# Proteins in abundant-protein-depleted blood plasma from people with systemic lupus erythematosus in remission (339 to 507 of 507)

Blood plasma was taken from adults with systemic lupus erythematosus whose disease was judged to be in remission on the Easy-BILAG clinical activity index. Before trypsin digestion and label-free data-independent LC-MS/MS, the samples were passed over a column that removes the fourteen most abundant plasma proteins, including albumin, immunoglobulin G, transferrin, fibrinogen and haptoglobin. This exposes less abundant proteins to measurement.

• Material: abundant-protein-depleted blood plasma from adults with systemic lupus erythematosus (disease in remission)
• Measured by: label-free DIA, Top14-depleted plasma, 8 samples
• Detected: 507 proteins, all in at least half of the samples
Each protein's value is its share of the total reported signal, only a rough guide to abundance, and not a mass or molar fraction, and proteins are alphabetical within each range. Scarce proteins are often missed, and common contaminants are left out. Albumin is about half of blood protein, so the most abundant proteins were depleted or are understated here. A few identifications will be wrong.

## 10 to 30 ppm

| Gene | Protein |
| --- | --- |
| FAM20C | Extracellular serine/threonine protein kinase FAM20C |
| IGHD | Immunoglobulin heavy constant delta |
| NID1 | Nidogen-1 |
| PSMA4 | Proteasome subunit alpha type-4 |
| RAB1A | Ras-related protein Rab-1A |
| SEMA4B | Semaphorin-4B |
| SH3BGRL | Adapter SH3BGRL |
| TPM1 | Tropomyosin alpha-1 chain |

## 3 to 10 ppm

| Symbol | Protein |
| --- | --- |
| ACTN4 | Alpha-actinin-4 |
| ADAMTSL2 | ADAMTS-like protein 2 |
| AK1 | Adenylate kinase isoenzyme 1 |
| ALAD | Delta-aminolevulinic acid dehydratase |
| ALCAM | CD166 antigen |
| ALDH1A1 | Aldehyde dehydrogenase 1A1 |
| ANXA5 | Annexin A5 |
| APRT | Adenine phosphoribosyltransferase |
| ARF4 | ADP-ribosylation factor 4 |
| ATP5F1A | ATP synthase F(1) complex subunit alpha, mitochondrial |
| ATP5F1B | ATP synthase F(1) complex subunit beta, mitochondrial |
| AXL | Tyrosine-protein kinase receptor UFO |
| B3GNT8 | UDP-GlcNAc:betaGal beta-1,3-N-acetylglucosaminyltransferase 8 |
| BPGM | Bisphosphoglycerate mutase |
| CALD1 | Caldesmon |
| CANX | Calnexin |
| CD248 | Endosialin |
| CDH2 | Cadherin-2 |
| CDHR5 | Cadherin-related family member 5 |
| CES1 | Liver carboxylesterase 1 |
| CFP | Properdin |
| CLIC4 | Chloride intracellular channel protein 4 |
| CLTC | Clathrin heavy chain 1 |
| CNN2 | Calponin-2 |
| COL6A1 | Collagen alpha-1(VI) chain |
| CORO1B | Coronin-1B |
| CRHBP | Corticotropin-releasing factor-binding protein |
| CTSB | Cathepsin B |
| CTSC | Dipeptidyl peptidase 1 |
| CTSS | Cathepsin S |
| CYCS | Cytochrome c |
| DAG1 | Dystroglycan 1 |
| DDT | D-dopachrome decarboxylase |
| DPEP2 | Dipeptidase 2 |
| DSC2 | Desmocollin-2 |
| EEF1G | Elongation factor 1-gamma |
| EIF5A | Eukaryotic translation initiation factor 5A-1 |
| ERAP1 | Endoplasmic reticulum aminopeptidase 1 |
| ERAP2 | Endoplasmic reticulum aminopeptidase 2 |
| EXT1 | Exostosin-1 |
| EXT2 | Exostosin-2 |
| EXTL2 | Exostosin-like 2 |
| FAM3C | Protein FAM3C |
| FBN1 | Fibrillin-1 |
| FKBP1A | Peptidyl-prolyl cis-trans isomerase FKBP1A |
| FLT4 | Vascular endothelial growth factor receptor 3 |
| GDI2 | Rab GDP dissociation inhibitor beta |
| GMFG | Glia maturation factor gamma |
| GSDMA | Gasdermin-A |
| H4C1 | Histone H4 |
| HEXB | Beta-hexosaminidase subunit beta |
| HSPA1A/HSPA1B | Heat shock 70 kDa protein 1A |
| HSPE1 | 10 kDa heat shock protein, mitochondrial |
| HYAL1 | Hyaluronidase-1 |
| IDH2 | Isocitrate dehydrogenase [NADP], mitochondrial |
| IGF2R | Cation-independent mannose-6-phosphate receptor |
| IGFBP7 | Insulin-like growth factor-binding protein 7 |
| ITGA6 | Integrin alpha-6 |
| LAMB1 | Laminin subunit beta-1 |
| LGALS7 | Galectin-7 |
| LGALSL | Galectin-related protein |
| LMAN2 | Vesicular integral-membrane protein VIP36 |
| LRP1 | Prolow-density lipoprotein receptor-related protein 1 |
| LTA4H | Leukotriene A-4 hydrolase |
| LTF | Lactotransferrin |
| MAPRE2 | Microtubule-associated protein RP/EB family member 2 |
| MARCO | Macrophage receptor MARCO |
| MEGF8 | Multiple epidermal growth factor-like domains protein 8 |
| MGAT1 | Alpha-1,3-mannosyl-glycoprotein 2-beta-N-acetylglucosaminyltransferase |
| MPO | Myeloperoxidase |
| MYOC | Myocilin |
| NCCRP1 | F-box only protein 50 |
| NME2 | Nucleoside diphosphate kinase B |
| NRP2 | Neuropilin-2 |
| OIT3 | Oncoprotein-induced transcript 3 protein |
| PAM | Peptidyl-glycine alpha-amidating monooxygenase |
| PGM1 | Phosphoglucomutase-1 |
| PRAP1 | Proline-rich acidic protein 1 |
| PRCP | Lysosomal Pro-X carboxypeptidase |
| PRKCSH | Glucosidase 2 subunit beta |
| PSMA3 | Proteasome subunit alpha type-3 |
| PSMA5 | Proteasome subunit alpha type-5 |
| PSMA6 | Proteasome subunit alpha type-6 |
| PSMA7 | Proteasome subunit alpha type-7 |
| PSMB2 | Proteasome subunit beta type-2 |
| PSMB6 | Proteasome subunit beta type-6 |
| PSMB8 | Proteasome subunit beta type-8 |
| PSME1 | Proteasome activator complex subunit 1 |
| PTPRS | Receptor-type tyrosine-protein phosphatase S |
| PYGL | Glycogen phosphorylase, liver form |
| RAB11B/RAB11A | Ras-related protein Rab-11B |
| RAB7A | Ras-related protein Rab-7a |
| RELN | Reelin |
| RTKN | Rhotekin |
| S100A14 | Protein S100-A14 |
| SELENBP1 | Methanethiol oxidase |
| SLC25A5 | ADP/ATP translocase 2 |
| SLC2A1 | Solute carrier family 2, facilitated glucose transporter member 1 |
| SOD1 | Superoxide dismutase [Cu-Zn] |
| SPTB | Spectrin beta chain, erythrocytic |
| ST13/ST13P4 | Hsc70-interacting protein |
| TIE1 | Tyrosine-protein kinase receptor Tie-1 |
| UBE2V1 | Ubiquitin-conjugating enzyme E2 variant 1 |
| UGP2 | UTP--glucose-1-phosphate uridylyltransferase |
| UMOD | Uromodulin |
| VCP | Transitional endoplasmic reticulum ATPase |
| YWHAB | 14-3-3 protein beta/alpha |

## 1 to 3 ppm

| Gene name | Name |
| --- | --- |
| ANTXR2 | Anthrax toxin receptor 2 |
| ARHGAP1 | Rho GTPase-activating protein 1 |
| ARHGDIA | Rho GDP-dissociation inhibitor 1 |
| ART3 | Ecto-ADP-ribosyltransferase 3 |
| B3GNT2 | N-acetyllactosaminide beta-1,3-N-acetylglucosaminyltransferase 2 |
| CACNA2D1 | Voltage-dependent calcium channel subunit alpha-2/delta-1 |
| CTSF | Cathepsin F |
| CTSL | Procathepsin L |
| DMTN | Dematin |
| DNM1L | Dynamin-1-like protein |
| EIF4A1 | Eukaryotic initiation factor 4A-I |
| EPHA1 | Ephrin type-A receptor 1 |
| F8 | Coagulation factor VIII |
| FSTL1 | Follistatin-related protein 1 |
| G6PD | Glucose-6-phosphate 1-dehydrogenase |
| H2AC11/H2AC7/H2AC12/… | Histone H2A type 1 |
| H2BC12/H2BC12L/H2BC5/… | Histone H2B type 1-K |
| H3C1/H3-3A/H3-4/… | Histone H3.1 |
| HAL | Histidine ammonia-lyase |
| HEG1 | Protein HEG homolog 1 |
| IHH | Indian hedgehog protein |
| LAP3 | Cytosol aminopeptidase |
| LGALS1 | Galectin-1 |
| NCAM2 | Neural cell adhesion molecule 2 |
| NOTCH3 | Neurogenic locus notch homolog protein 3 |
| PCDH18 | Protocadherin-18 |
| PDIA4 | Protein disulfide-isomerase A4 |
| PDIA6 | Protein disulfide-isomerase A6 |
| PECAM1 | Platelet endothelial cell adhesion molecule |
| PLXNB1 | Plexin-B1 |
| PSMA2 | Proteasome subunit alpha type-2 |
| RAN | GTP-binding nuclear protein Ran |
| RECK | Reversion-inducing cysteine-rich protein with Kazal motifs |
| SERPINE1 | Plasminogen activator inhibitor 1 |
| SUSD5 | Sushi domain-containing protein 5 |
| TCN2 | Transcobalamin-2 |
| WARS1 | Tryptophan--tRNA ligase, cytoplasmic |
| YWHAQ | 14-3-3 protein theta |

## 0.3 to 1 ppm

| Gene | Name |
| --- | --- |
| ANGPTL6 | Angiopoietin-related protein 6 |
| B4GAT1 | Beta-1,4-glucuronyltransferase 1 |
| COL6A2 | Collagen alpha-2(VI) chain |
| DBNL | Drebrin-like protein |
| ENG | Endoglin |
| GALNT2 | Polypeptide N-acetylgalactosaminyltransferase 2 |
| GNA14 | Guanine nucleotide-binding protein subunit alpha-14 |
| GPX1 | Glutathione peroxidase 1 |
| HPCAL1 | Hippocalcin-like protein 1 |
| MMP9 | Matrix metalloproteinase-9 |
| OSMR | Oncostatin-M-specific receptor subunit beta |
| RTN4 | Reticulon-4 |
| SSC5D | Soluble scavenger receptor cysteine-rich domain-containing protein SSC5D |
| UBE2N | Ubiquitin-conjugating enzyme E2 N |
| VSIG4 | V-set and immunoglobulin domain-containing protein 4 |

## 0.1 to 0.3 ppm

| Gene name | Description |
| --- | --- |
| GGCT | Gamma-glutamylcyclotransferase |